## SRF-dependent transcription regulation-associated protein (C03H5.3) in Caenorhabditis elegans

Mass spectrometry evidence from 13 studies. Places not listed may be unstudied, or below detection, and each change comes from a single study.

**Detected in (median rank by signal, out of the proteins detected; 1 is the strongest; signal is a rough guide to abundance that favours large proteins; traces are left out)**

young adult	rank 1300 of 5400 (1 study)
gonad	rank 1000 of 2500 (1 study)
whole organism	rank 2100 of 4800 (4 studies, 1300 to 2800)
whole animal	rank 2400 of 5000 (3 studies, 2000 to 2600)
whole body	rank 2500 of 5100 (4 studies, 1700 to 2900)

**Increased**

whole adult Caenorhabditis elegans worms fed E. coli HT115 | ncl-1 RNAi vs control RNAi at adult day 6 | 1.9-fold (n=5)
whole adult Caenorhabditis elegans worms fed E. coli HT115 | ncl-1 RNAi vs control RNAi at adult day 12 | 2-fold (n=5)

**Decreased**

whole adult Caenorhabditis elegans worms fed E. coli HT115 | adult day 12 vs adult day 2, both control RNAi | 2.2-fold (n=5)

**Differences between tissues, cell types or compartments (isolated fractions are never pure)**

Caenorhabditis elegans | gonad vs intestine, tissue pooled from five worms | 6.7-fold higher (n=4)